## Protein content of Drosophila S2 cells six hours after Cricket paralysis virus infection (rows 1–450 of 1351)

Drosophila S2 cells were infected with Cricket paralysis virus at a multiplicity of 10 and harvested six hours later, before cytopathic effects usually appear at around 10 to 12 hours. This dicistrovirus carries two open reading frames, translated from separate internal ribosome entry sites: one for the replication proteins and one for the capsid proteins. It shuts down host translation while viral protein synthesis rises. Whole cell pellets were lysed and their proteins measured after heavy dimethyl labelling.

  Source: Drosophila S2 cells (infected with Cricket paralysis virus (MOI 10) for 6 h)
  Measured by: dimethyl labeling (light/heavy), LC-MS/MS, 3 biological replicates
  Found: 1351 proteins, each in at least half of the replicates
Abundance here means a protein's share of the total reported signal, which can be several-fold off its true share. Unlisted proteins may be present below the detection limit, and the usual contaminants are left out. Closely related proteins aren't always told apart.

rank,gene name,protein name,share (%)
1,Act5C,Actin-5C,5.1
2,eEF1alpha1,Elongation factor 1-alpha 1,4.3
3,Hsp83,Heat shock protein 83,2.8
4,Hsc70-4,Heat shock 70 kDa protein cognate 4,2.6
5,Pdi,Protein disulfide-isomerase,2.5
6,eEF2,Eukaryotic translation elongation factor 2,2.3
7,alphaTub84D/alphaTub84B/alphaTub85E,Tubulin alpha-3 chain,1.6
8,ERp60,Protein disulfide-isomerase,1.5
9,betaTub56D/betaTub85D,Tubulin beta-1 chain,1.3
10,Df31,Anon1A4,1.2
11,14-3-3epsilon,14-3-3 protein epsilon,1.2
12,tsr,Cofilin/actin-depolymerizing factor homolog,0.96
13,Hsc70-3,Endoplasmic reticulum chaperone BiP,0.88
14,Dmel\CG2852,Peptidyl-prolyl cis-trans isomerase,0.82
15,Ar1,Aldo-keto reductase 1B,0.7
16,CaBP1,Protein disulfide-isomerase A6 homolog,0.69
17,14-3-3zeta,14-3-3 protein zeta,0.69
18,Hsp60A,Heat shock protein 60A,0.68
19,awd,Nucleoside diphosphate kinase,0.64
20,regucalcin,Regucalcin,0.62
21,Gp93,Heat shock protein 83,0.6
22,fabp,"Fatty acid-binding protein, muscle",0.59
23,Gapdh2,Glyceraldehyde-3-phosphate dehydrogenase 2,0.57
24,Stip1,Stress-induced-phosphoprotein 1,0.56
25,eIF4A,Eukaryotic initiation factor 4A,0.56
26,Calr,Calreticulin,0.53
27,eEF1gamma,Elongation factor 1-gamma,0.53
28,Prx2,Peroxiredoxin 2,0.52
29,Uba1,E1 ubiquitin-activating enzyme,0.51
30,zip,"Zipper, isoform C",0.49
31,scf,Reticulocalbin-3,0.49
32,RpS3,Small ribosomal subunit protein uS3,0.48
33,RpS3A,Small ribosomal subunit protein eS1,0.46
34,Nlp,Nucleoplasmin-like protein,0.45
35,Gale,UDP-glucose 4-epimerase,0.44
36,Hsp110,"Hsc70Cb, isoform A",0.42
37,eEF1beta,Probable elongation factor 1-beta,0.42
38,Moe,Moesin/ezrin/radixin homolog 1,0.41
39,Eno,Enolase,0.4
40,RpLP0,Large ribosomal subunit protein uL10,0.39
41,Chd64,Transgelin,0.39
42,RpS9,Small ribosomal subunit protein uS4,0.38
43,RpL4,Large ribosomal subunit protein uL4,0.38
44,TER94,Transitional endoplasmic reticulum ATPase TER94,0.37
45,RpS2,Small ribosomal subunit protein uS5,0.36
46,RpS19a,Small ribosomal subunit protein eS19A,0.35
47,sqd,RNA-binding protein squid,0.35
48,Hsc70-5,Heat shock 70 kDa protein cognate 5,0.35
49,Aldh,aldehyde dehydrogenase (NAD(+)),0.35
50,CCT8,T-complex protein 1 subunit theta,0.35
51,Cyp1,Peptidyl-prolyl cis-trans isomerase,0.34
52,His4,Histone H4,0.34
53,Fkbp14,peptidylprolyl isomerase,0.34
54,Fkbp12,Peptidyl-prolyl cis-trans isomerase Fkbp12,0.34
55,Idh,Isocitrate dehydrogenase,0.33
56,sta,Small ribosomal subunit protein uS2,0.33
57,RpS7,Small ribosomal subunit protein eS7,0.33
58,Rack1,Small ribosomal subunit protein RACK1,0.32
59,RpS4,Small ribosomal subunit protein eS4,0.32
60,CCT6,Chaperonin containing TCP1 subunit 6,0.32
61,RpL5,Large ribosomal subunit protein uL18,0.32
62,RpL6,Large ribosomal subunit protein eL6,0.31
63,RpLP1,Large ribosomal subunit protein P1,0.31
64,Chc,Clathrin heavy chain,0.3
65,Tctp,Translationally-controlled tumor protein homolog,0.3
66,RpL7A,Large ribosomal subunit protein eL8,0.29
67,CCT2,T-complex protein 1 subunit beta,0.29
68,RpL7,Large ribosomal subunit protein uL30,0.29
69,Tudor-SN,Staphylococcal nuclease domain-containing protein 1,0.29
70,Paics,Bifunctional phosphoribosylaminoimidazole carboxylase/phosphoribosylaminoimidazole succinocarboxamide synthetase,0.28
71,Hsp68,Heat shock protein 68,0.28
72,RpS16,Small ribosomal subunit protein uS9,0.28
73,RpL18A,Large ribosomal subunit protein eL20,0.28
74,mod,DNA-binding protein modulo,0.27
75,BEST:CK00496,"Uncharacterized protein, isoform A",0.27
76,RpS8,Small ribosomal subunit protein eS8,0.27
77,Tkt,transketolase,0.26
78,Mtpalpha,"Trifunctional enzyme subunit alpha, mitochondrial",0.25
79,RpS15Aa/RpS15Ab,Small ribosomal subunit protein uS8A,0.25
80,RpL13,Large ribosomal subunit protein eL13,0.25
81,chic,Profilin,0.25
82,CCT7,T-complex protein 1 subunit eta,0.24
83,RpL3,Large ribosomal subunit protein uL3,0.24
84,RpL10Ab,Large ribosomal subunit protein uL1,0.24
85,bic,Transcription factor BTF3,0.24
86,GstD1,Glutathione S-transferase D1,0.24
87,Pyk,Pyruvate kinase,0.23
88,AnxB10,Annexin B10,0.23
89,Hel25E,ATP-dependent RNA helicase WM6,0.23
90,Karybeta3,FI07923p,0.23
91,dUTPase,Deoxyuridine 5'-triphosphate nucleotidohydrolase,0.22
92,RpS18,Small ribosomal subunit protein uS13,0.22
93,CCT1,T-complex protein 1 subunit alpha,0.22
94,Bacc,Bacchus,0.22
95,Nurf-38,Inorganic pyrophosphatase,0.22
96,CCT5,T-complex protein 1 subunit epsilon,0.22
97,smt3,Small ubiquitin-related modifier,0.22
98,RpL19,Large ribosomal subunit protein eL19,0.22
99,ATPsynbeta,"ATP synthase subunit beta, mitochondrial",0.22
100,CCT3,T-complex protein 1 subunit gamma,0.21
101,Inos,Inositol-3-phosphate synthase,0.21
102,capt,Adenylyl cyclase-associated protein,0.21
103,lost,LD30155p,0.21
104,RpL23A,FI01658p,0.21
105,pAbp,Polyadenylate-binding protein,0.2
106,scu,3-hydroxyacyl-CoA dehydrogenase type-2,0.2
107,DppIII,Dipeptidyl peptidase 3,0.2
108,RpL22,Large ribosomal subunit protein eL22,0.2
109,Mdh2,"Malate dehydrogenase, mitochondrial",0.2
110,RpL8,Large ribosomal subunit protein uL2,0.2
111,Ran,GTP-binding nuclear protein Ran,0.19
112,RpL28,Large ribosomal subunit protein eL28,0.19
113,RpS10b,Small ribosomal subunit protein eS10B,0.19
114,Prosalpha6,Proteasome subunit alpha type-1,0.18
115,His2B,Histone H2B,0.18
116,RpL18,Large ribosomal subunit protein eL18,0.18
117,Trxr1,"Thioredoxin reductase 1, mitochondrial",0.18
118,Gdi,Rab GDP dissociation inhibitor,0.18
119,Dmel\CG7518,"Uncharacterized protein, isoform I",0.18
120,RpLP2,Large ribosomal subunit protein P2,0.18
121,Dmel\CG11267,"10 kDa heat shock protein, mitochondrial",0.18
122,GCS2alpha,Glucosidase II subunit alpha,0.18
123,Grp170,Hypoxia up-regulated protein 1,0.18
124,Dp1,"Dodeca-satellite-binding protein 1, isoform A",0.18
125,CCT4,T-complex protein 1 subunit delta,0.18
126,mAcon1,"Aconitate hydratase, mitochondrial",0.17
127,Trx2,Thioredoxin-2,0.17
128,Ald1,Fructose-bisphosphate aldolase,0.17
129,RpL26,GEO07453p1,0.17
130,RpL9,Large ribosomal subunit protein uL6,0.16
131,alphaCOP,Coatomer subunit alpha,0.16
132,alpha-Spec,Spectrin alpha chain,0.16
133,Hrb98DE,Heterogeneous nuclear ribonucleoprotein A1,0.16
134,AlaRS,"Alanine--tRNA ligase, cytoplasmic",0.16
135,Jupiter,Microtubule-associated protein Jupiter,0.16
136,His1,Histone H1,0.16
137,RpL21,Large ribosomal subunit protein eL21,0.16
138,eEF5,Eukaryotic translation initiation factor 5A,0.16
139,Glts,Glutamate synthase [NADH],0.16
140,Fkbp59,FK506-binding protein 59,0.16
141,RpS13,Small ribosomal subunit protein uS15,0.16
142,Nacalpha,Nascent polypeptide-associated complex subunit alpha,0.16
143,eIF3a,Eukaryotic translation initiation factor 3 subunit A,0.16
144,RpL14,Large ribosomal subunit protein eL14,0.16
145,RpL11,Large ribosomal subunit protein uL5,0.16
146,B7Z0X1,Serine hydroxymethyltransferase,0.16
147,RpL15,Large ribosomal subunit protein eL15,0.15
148,RpL23,Large ribosomal subunit protein uL14,0.15
149,La,La protein homolog,0.15
150,Cndp2,"Carnosine dipeptidase 2, isoform A",0.15
151,RpL27,60S ribosomal protein L27,0.15
152,RpL31,Large ribosomal subunit protein eL31,0.15
153,Sod1,Superoxide dismutase [Cu-Zn],0.15
154,RpL40/RpS27A/Ubi-p63E,Ubiquitin-ribosomal protein eL40 fusion protein,0.15
155,AnxB9,Annexin B9,0.15
156,RpL13A,Large ribosomal subunit protein uL13,0.15
157,Sgt,LD24721p,0.15
158,B52,Serine-arginine protein 55,0.15
159,Acaa,HL08109p,0.14
160,Vha68-2,V-type proton ATPase catalytic subunit A isoform 2,0.14
161,blw,"ATP synthase subunit alpha, mitochondrial",0.14
162,Cam,Calmodulin,0.14
163,RpL34b,Large ribosomal subunit protein eL34,0.14
164,RpS17,Small ribosomal subunit protein eS17,0.14
165,Pgk,Phosphoglycerate kinase,0.14
166,ThrRS,threonine--tRNA ligase,0.14
167,Dmel\CG6891,Coactosin-like protein,0.13
168,Ntf-2,NTF2-related export protein,0.13
169,RhoGDI,Rho GDP-dissociation inhibitor 3,0.13
170,Prosalpha1,Proteasome subunit alpha type-6,0.13
171,Gfat2,glutamine--fructose-6-phosphate transaminase (isomerizing),0.13
172,RpL27A,Large ribosomal subunit protein uL15,0.13
173,PH4alphaEFB,procollagen-proline 4-dioxygenase,0.13
174,RpS25,Small ribosomal subunit protein eS25,0.12
175,Dmel\CG8507,LD29322p,0.12
176,deltaCOP,Coatomer subunit delta,0.12
177,betaTub60D,Tubulin beta-3 chain,0.12
178,bel,ATP-dependent RNA helicase bel,0.12
179,RpL30,Large ribosomal subunit protein eL30,0.12
180,Nph,GEO09167p1,0.12
181,RpL35A,Large ribosomal subunit protein eL33,0.12
182,anon-WO0118547.398,LD45254p,0.12
183,Akap200,A-kinase anchor protein 200,0.12
184,Dmel\CG14715,Peptidyl-prolyl cis-trans isomerase,0.12
185,TppII,Tripeptidyl-peptidase 2,0.12
186,RpL10,Large ribosomal subunit protein uL16,0.12
187,Sps1,"Inactive selenide, water dikinase-like protein",0.12
188,beta'COP,Coatomer subunit beta',0.12
189,Prosalpha7,Proteasome subunit alpha type-3,0.12
190,Got2,Aspartate aminotransferase,0.12
191,RpS6,Small ribosomal subunit protein eS6,0.12
192,sel,Protein seele,0.12
193,Nap1,LD21576p,0.12
194,Fib,rRNA 2'-O-methyltransferase fibrillarin,0.11
195,eIF3i,Eukaryotic translation initiation factor 3 subunit I,0.11
196,Pp2A-29B,Serine/threonine-protein phosphatase PP2A 65 kDa regulatory subunit,0.11
197,Ahcy,Adenosylhomocysteinase,0.11
198,Prosbeta2,Proteasome subunit beta type,0.11
199,emb,Exportin-1,0.11
200,Eb1,"Eb1, isoform A",0.11
201,eIF3c,Eukaryotic translation initiation factor 3 subunit C,0.11
202,Psa,Aminopeptidase,0.11
203,SerRS,serine--tRNA ligase,0.11
204,eIF2gamma,Eukaryotic translation initiation factor 2 subunit 3,0.11
205,REG,LD45860p,0.11
206,Clic,Chloride intracellular channel Clic,0.11
207,eIF5B,Eukaryotic translation initiation factor 5B,0.11
208,RpS15,40S ribosomal protein S15,0.11
209,betaCOP,Coatomer subunit beta,0.11
210,Rpn1,26S proteasome non-ATPase regulatory subunit 2,0.11
211,cher,Filamin-A,0.11
212,Past1,"Achaete scute target 1, isoform B",0.11
213,Sh3beta,SH3 domain-binding glutamic acid-rich protein homolog,0.11
214,Dmel\CG5355,Prolyl endopeptidase,0.11
215,Rm62,ATP-dependent RNA helicase p62,0.1
216,RpS11,Small ribosomal subunit protein uS17,0.1
217,GlyRS,Glycine--tRNA ligase,0.1
218,LKRSDH,"Alpha-aminoadipic semialdehyde synthase, mitochondrial",0.1
219,Hrb27C,Heterogeneous nuclear ribonucleoprotein 27C,0.1
220,eEF1delta,Probable elongation factor 1-delta,0.1
221,GCS2beta,Glucosidase 2 subunit beta,0.1
222,Arf1,ADP-ribosylation factor 1,0.1
223,Prosbeta1,Proteasome subunit beta type,0.1
224,Cat,Catalase,0.1
225,RpL17,Large ribosomal subunit protein uL22,0.1
226,flr,Actin-interacting protein 1,0.1
227,eIF2alpha,Eukaryotic translation initiation factor 2 subunit 1,0.1
228,RpS28b,Small ribosomal subunit protein eS28,0.1
229,His3,Histone H3,0.099
230,cathD,Cathepsin D,0.099
231,Prosalpha4,Proteasome subunit alpha type-7-1,0.099
232,AMPdeam,AMP deaminase,0.099
233,nop5,Nucleolar protein 58,0.097
234,Pdcd4,Programmed cell death protein 4,0.096
235,RpL12,Large ribosomal subunit protein uL11,0.096
236,Cs1,"Probable citrate synthase, mitochondrial",0.095
237,Prosbeta5,Proteasome subunit beta type,0.095
238,vkg,"Viking, isoform A",0.094
239,Rpn2,26S proteasome non-ATPase regulatory subunit 1,0.094
240,RPA1,Replication protein A 70 kDa DNA-binding subunit,0.094
241,GH07925p,"Short/branched chain specific acyl-CoA dehydrogenase, mitochondrial",0.094
242,Rpn6,26S proteasome non-ATPase regulatory subunit 11,0.091
243,Droj2,"DnaJ-like-2, isoform A",0.091
244,RpL36,Large ribosomal subunit protein eL36,0.091
245,His2Av,Histone H2A.v,0.091
246,Vinc,Vinculin,0.09
247,anon-WO0153538.36,GM14349p,0.088
248,eIF3b,Eukaryotic translation initiation factor 3 subunit B,0.088
249,Prosalpha3,Proteasome subunit alpha type-4,0.087
250,Taldo,Probable transaldolase,0.087
251,Dmel\CG5174,"Uncharacterized protein, isoform J",0.086
252,RpS23,Small ribosomal subunit protein uS12,0.086
253,RpL24,Large ribosomal subunit protein eL24,0.085
254,Acly,ATP-citrate synthase,0.084
255,Act42A,Actin-42A,0.084
256,Fim,Fimbrin,0.083
257,hoip,NHP2-like protein 1 homolog,0.083
258,Tm1,"Tropomyosin-1, isoforms 9A/A/B",0.081
259,AspRS,"Aspartate--tRNA ligase, cytoplasmic",0.079
260,AsnRS,"Asparagine--tRNA ligase, cytoplasmic",0.079
261,Etfb,Electron transfer flavoprotein subunit beta,0.079
262,IleRS,"Isoleucine--tRNA ligase, cytoplasmic",0.079
263,Men,Malic enzyme,0.079
264,Echs1,"Probable enoyl-CoA hydratase, mitochondrial",0.079
265,Dmel\CG4598,"Enoyl-CoA delta isomerase 1, mitochondrial",0.079
266,RnrL,Ribonucleoside-diphosphate reductase large subunit,0.078
267,Rpt5,26S proteasome regulatory complex subunit p50,0.078
268,msk,D-Importin 7/RanBP7,0.078
269,Mtpbeta,acetyl-CoA C-acyltransferase,0.078
270,prtp,Thioredoxin domain-containing protein 5 homolog,0.077
271,Dmel\CG3609,"Trans-1,2-dihydrobenzene-1,2-diol dehydrogenase",0.077
272,Rpt1,26S proteasome regulatory subunit 7,0.077
273,PCNA,Proliferating cell nuclear antigen,0.077
274,Pep,Zinc finger protein on ecdysone puffs,0.077
275,Vha55,V-type proton ATPase subunit B,0.076
276,Prosbeta4,Proteasome subunit beta type,0.076
277,Cse1,Exportin-2,0.076
278,Manf,Mesencephalic astrocyte-derived neurotrophic factor homolog,0.075
279,Nop60B,H/ACA ribonucleoprotein complex subunit 4,0.075
280,EndoGI,"Endonuclease G inhibitor, isoform A",0.075
281,Pgam1,Phosphoglycerate mutase,0.075
282,Ubqn,Ubiquilin-like protein,0.074
283,Fer1HCH,Ferritin heavy chain,0.074
284,rin,AT27578p,0.074
285,Prosalpha5,Proteasome subunit alpha type-5,0.073
286,alt,"Aluminum tubes, isoform A",0.072
287,P32,CG6459 protein,0.072
288,eIF4G,,0.072
289,RpL35,Large ribosomal subunit protein uL29,0.071
290,gammaCOP,Coatomer subunit gamma,0.071
291,Acadvl,"Very long-chain specific acyl-CoA dehydrogenase, mitochondrial",0.071
292,FASN1,Fatty acid synthase,0.071
293,Khc,Kinesin heavy chain,0.07
294,Sams,S-adenosylmethionine synthase,0.07
295,dj-1beta,Protein dj-1beta,0.07
296,Idh3a,"Probable isocitrate dehydrogenase [NAD] subunit alpha, mitochondrial",0.069
297,Aos1,SUMO-activating enzyme subunit 1,0.069
298,RpL32,Large ribosomal subunit protein eL32,0.068
299,Rpt4,Regulatory particle triple-A ATPase 4,0.068
300,eIF3e,Eukaryotic translation initiation factor 3 subunit E,0.067
301,Mlc-c,Myosin-2 essential light chain,0.067
302,Prosbeta7,Proteasome subunit beta type-4,0.067
303,Dmel\CG1416,LD43819p,0.066
304,RpS12,Small ribosomal subunit protein eS12,0.066
305,Dmel\CG12065,GH15213p,0.065
306,RpS26,Small ribosomal subunit protein eS26,0.065
307,pepCG10602,Leukotriene A(4) hydrolase,0.065
308,cpa,F-actin-capping protein subunit alpha,0.065
309,Uch,Ubiquitin carboxyl-terminal hydrolase,0.065
310,PHGPx,Glutathione peroxidase,0.064
311,Col4a1,Collagen alpha-1(IV) chain,0.063
312,shrb,Charged multivesicular body protein 4,0.063
313,nudC,Nuclear migration protein nudC,0.063
314,BcDNA:RE33866,ATP synthase F1 subunit epsilon,0.063
315,GluProRS,Bifunctional glutamate/proline--tRNA ligase,0.063
316,Prosalpha2,Proteasome subunit alpha type-2,0.063
317,Rpt2,26S proteasome regulatory subunit 4,0.062
318,rhea,"Rhea, isoform H",0.062
319,RpS27,40S ribosomal protein S27,0.062
320,UK114,RutC family protein UK114,0.062
321,Uba2,SUMO-activating enzyme subunit,0.061
322,RpS20,Small ribosomal subunit protein uS10,0.061
323,kra,Protein krasavietz,0.06
324,Gapdh1,Glyceraldehyde-3-phosphate dehydrogenase 1,0.06
325,Vha26,V-type proton ATPase subunit E,0.06
326,eIF3d1,Eukaryotic translation initiation factor 3 subunit D-1,0.06
327,PCB,Pyruvate carboxylase,0.06
328,Top2,DNA topoisomerase 2,0.06
329,Map205,205 kDa microtubule-associated protein,0.059
330,Nasp,Nuclear autoantigenic sperm protein homolog,0.059
331,Rpt6,26S proteasome regulatory subunit 8,0.058
332,Nop56,Nucleolar protein 56,0.058
333,Rpn9,26S proteasome non-ATPase regulatory subunit 13,0.058
334,pzg,LD15904p,0.058
335,Lam,Lamin Dm0,0.058
336,Fmr1,Fragile X messenger ribonucleoprotein 1 homolog,0.057
337,Ar5,LD24679p,0.057
338,Alat,alanine transaminase,0.057
339,Irp-1B,Aconitate hydratase,0.057
340,Sod2,"Superoxide dismutase [Mn], mitochondrial",0.057
341,Ogdh1,"2-oxoglutarate dehydrogenase, mitochondrial",0.057
342,Prx6c,1-Cys peroxiredoxin,0.056
343,Got1,"Aspartate aminotransferase, cytoplasmic",0.056
344,Sec31,Protein transport protein Sec31A,0.056
345,eIF1,Eukaryotic translation initiation factor eIF1,0.055
346,Aats-tyr,Tyrosine--tRNA ligase,0.055
347,MetRS,"Methionine--tRNA ligase, cytoplasmic",0.055
348,Art1,type I protein arginine methyltransferase,0.054
349,Dld,Dihydrolipoyl dehydrogenase,0.054
350,glo,AT27789p,0.054
351,Mcad,"Medium-chain specific acyl-CoA dehydrogenase, mitochondrial",0.054
352,eIF3g1,Eukaryotic translation initiation factor 3 subunit G-1,0.053
353,rept,RuvB-like helicase 2,0.053
354,Ar2,"Uncharacterized protein, isoform A",0.053
355,Rpt3,26S proteasome regulatory subunit 6B,0.053
356,Rpn8,26S proteasome non-ATPase regulatory subunit 7,0.053
357,Mgtor,Nucleoprotein TPR,0.053
358,CG17896,"Probable methylmalonate-semialdehyde/malonate-semialdehyde dehydrogenase [acylating], mitochondrial",0.053
359,Fkbp39,39 kDa FK506-binding nuclear protein,0.052
360,Nup358,E3 SUMO-protein ligase RanBP2,0.052
361,Mdh1,Malate dehydrogenase,0.052
362,Cth,cystathionine gamma-lyase,0.052
363,Pgd,"6-phosphogluconate dehydrogenase, decarboxylating",0.052
364,RPA2,CG9273 protein,0.051
365,O-fut1,GDP-fucose protein O-fucosyltransferase 1,0.051
366,SF2,LD40489p,0.051
367,Dmel\CG31075,"Uncharacterized protein, isoform A",0.051
368,Prosbeta6,Proteasome subunit beta type-1,0.05
369,Hrb87F,Heterogeneous nuclear ribonucleoprotein 87F,0.05
370,Prx3,"Thioredoxin-dependent peroxide reductase, mitochondrial",0.05
371,eRF3,"Eukaryotic translation release factor 3, isoform A",0.05
372,Sec24CD,LP05220p,0.05
373,bsf,"Leucine-rich PPR motif-containing protein, mitochondrial",0.05
374,Rpn5,GH11341p,0.049
375,RanGAP,Ran GTPase-activating protein,0.049
376,eIF3h,Eukaryotic translation initiation factor 3 subunit H,0.049
377,Ar3,BcDNA.GH10614,0.049
378,CtBP,C-terminal-binding protein,0.049
379,sqh,Myosin regulatory light chain sqh,0.048
380,Dmel\CG2004,LD10016p,0.048
381,pont,RuvB-like helicase 1,0.048
382,skap,Succinyl-CoA ligase subunit beta,0.048
383,Uch-L5,Ubiquitin carboxyl-terminal hydrolase,0.048
384,Capr,Caprin homolog,0.048
385,Rpn7,26S proteasome non-ATPase regulatory subunit 6,0.048
386,Dmel\CG9752,Queuosine 5'-phosphate N-glycosylase/hydrolase,0.048
387,Dmel\CG10512,SD05439p1,0.047
388,Dmel\CG3226,Calcyclin-binding protein,0.047
389,vig,LD07162p,0.047
390,ValRS,Valine--tRNA ligase,0.047
391,Tpi,Triosephosphate isomerase,0.046
392,Rpn3,Probable 26S proteasome non-ATPase regulatory subunit 3,0.046
393,Usp14,Ubiquitin carboxyl-terminal hydrolase,0.046
394,rump,FI21236p1,0.045
395,CNPYb,Canopy b,0.045
396,Uggt,UDP-glucose:glycoprotein glucosyltransferase,0.045
397,Fum1,fumarate hydratase,0.044
398,vig2,SD06613p,0.044
399,Pen,Importin subunit alpha,0.044
400,RpL38,Large ribosomal subunit protein eL38,0.044
401,ApepP,Xaa-Pro aminopeptidase ApepP,0.044
402,HIP-R/HIP,Hsc70-interacting protein 2,0.044
403,boca,LDLR chaperone boca,0.044
404,Arpc1,Actin-related protein 2/3 complex subunit,0.044
405,Ndf,Cytokine-like nuclear factor N-PAC,0.043
406,HnRNP-K,"Heterogeneous nuclear ribonucleoprotein K, isoform E",0.043
407,Caf1-55,Chromatin assembly factor 1 p55 subunit,0.043
408,HisRS,histidine--tRNA ligase,0.043
409,eRF1,Eukaryotic peptide chain release factor subunit 1,0.043
410,Tbca,Tubulin-specific chaperone A,0.043
411,anon-WO0118547.80,FI21342p1,0.043
412,Anp32a,Acidic leucine-rich nuclear phosphoprotein 32 family member A,0.043
413,eIF3k,Eukaryotic translation initiation factor 3 subunit K,0.042
414,shi,Dynamin,0.042
415,vib,MIP08680p,0.042
416,Aats-lys,Lysine--tRNA ligase,0.042
417,RpL36A,IP17351p,0.042
418,Sec23,Protein transport protein SEC23,0.041
419,EfTuM,Elongation factor Tu,0.041
420,Trap1,"Heat shock protein 75 kDa, mitochondrial",0.041
421,blanks,Blanks,0.041
422,Mcm2,DNA replication licensing factor Mcm2,0.041
423,SMAP,FI20236p1,0.041
424,cpb,F-actin-capping protein subunit beta,0.041
425,Scsalpha1,"Succinate--CoA ligase [ADP/GDP-forming] subunit alpha, mitochondrial",0.04
426,wal,Electron transfer flavoprotein subunit alpha,0.04
427,Rbp2,,0.04
428,cPges,Cytosolic Prostaglandin E synthase,0.04
429,Naa40,N-alpha-acetyltransferase 40,0.04
430,Nopp140,"Nopp140, isoform E",0.039
431,pnut,Protein peanut,0.039
432,Arpc2,Actin-related protein 2/3 complex subunit 2,0.039
433,GstO3,Glutathione S transferase O3,0.039
434,Fdh,Alcohol dehydrogenase class-3,0.039
435,cl,Thioredoxin domain-containing protein 17,0.039
436,Mo25,Protein Mo25,0.038
437,Grx3,LD40224p,0.038
438,eIF3j,Eukaryotic translation initiation factor 3 subunit J,0.038
439,Dmel\CG12171,RE01652p,0.038
440,sn,Protein singed,0.038
441,eIF3m,Eukaryotic translation initiation factor 3 subunit M,0.037
442,Prp19,Pre-mRNA-processing factor 19,0.037
443,CG1354,Obg-like ATPase 1,0.037
444,eIF6,Eukaryotic translation initiation factor 6,0.037
445,CG5477,GH01011p,0.037
446,Nat1,,0.037
447,GstE6,Glutathione S transferase E6,0.037
448,GstE12,"Glutathione S transferase E12, isoform A",0.037
449,hts,Protein hu-li tai shao,0.036
450,Dmel\CG4199,"Uncharacterized protein, isoform A",0.036

The most abundant host proteins are much as in uninfected S2 cells: actin, elongation factors, Hsp83, Hsc70 and ER folding enzymes. Antiviral RNAi machinery such as Dicer-2 is detected but ranks far down.